NOL8 Nucleolar protein 8 in Gallus gallus [A0A8V1A7W3]

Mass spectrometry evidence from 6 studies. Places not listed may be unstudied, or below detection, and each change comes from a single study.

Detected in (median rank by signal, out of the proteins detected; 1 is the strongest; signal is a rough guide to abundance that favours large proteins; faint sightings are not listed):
- midbrain: #1600 of 5800 (1 study)
- DT40 cells: #2100 of 5100 (2 studies, 1700 to 2500)
- bursa of Fabricius (Gallus gallus with Reticuloendotheliosis virus): #3500 of 5600 (1 study)
- chondrogenic micromass culture: #3600 of 5900 (1 study)

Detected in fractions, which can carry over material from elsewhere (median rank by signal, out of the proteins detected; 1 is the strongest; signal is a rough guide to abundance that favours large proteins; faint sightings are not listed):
- cultured cells, chromosome scaffold: #37 of 300 (1 study)
- DT40 cells, chromatin: #720 of 4200 (1 study)

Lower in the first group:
- chondrogenic micromass cultures from chicken embryonic limb bud chondroprogenitor cells; day 6 vs day 1 of chondrogenic culture: 1.6× (n=3)